**zgc:65894 (Tubulin beta chain), Danio rerio**

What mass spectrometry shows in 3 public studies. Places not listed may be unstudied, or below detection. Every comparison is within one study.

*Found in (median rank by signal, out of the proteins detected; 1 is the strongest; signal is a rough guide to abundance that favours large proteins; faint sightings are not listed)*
* eye | rank 200 of 2700 (1 study)
* larval trunk | rank 1100 of 5700 (1 study)
* atrium | rank 1800 of 5300 (1 study)